# 1-aminocyclopropane-1-carboxylate oxidase homolog 10 (At5g43450) in Arabidopsis thaliana [Q9LSW6]

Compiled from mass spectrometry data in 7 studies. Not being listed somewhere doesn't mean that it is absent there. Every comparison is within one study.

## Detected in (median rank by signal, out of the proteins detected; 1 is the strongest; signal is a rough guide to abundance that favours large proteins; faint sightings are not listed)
* whole plant: no. 2700 of 10000 (1 study)

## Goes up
* leaves of mature rosette of Arabidopsis thaliana | ciaf1-1 mutant vs wild type Col-0 | 1.7x (n=2)
* rosette leaves of hydroponically grown Arabidopsis thaliana Col-0 plants | simultaneous copper and iron deficiency vs control | quantified only in Cu+Fe deficiency (n=4)
* seedlings of Arabidopsis thaliana Col-0 | gun1-101 clpc1 double mutant (20 days) vs wild type (11 days) | quantified only in gun1 clpc1 double (n=3)
* seedlings of Arabidopsis thaliana Col-0 | 150 mM NaCl for 2 days vs untreated, in Col-0 | quantified only in Col-0 salt (n=3)
* Arabidopsis thaliana plants | nitrogen starvation vs control with nitrogen, in atg5 knockout | quantified only in atg5 N starvation (n=4)
* Arabidopsis thaliana plants | nitrogen starvation vs control with nitrogen, in atg7 knockout | 5.1x (n=4)
* Arabidopsis thaliana plants | nitrogen starvation vs control with nitrogen, in atg8 nine-gene mutant | 20x (n=4)

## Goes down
* seeds of Arabidopsis thaliana accession Cvi-0 | imbibed (48 h) vs after-ripened seeds, monosomal fraction | quantified only in Cvi AR mono (n=3)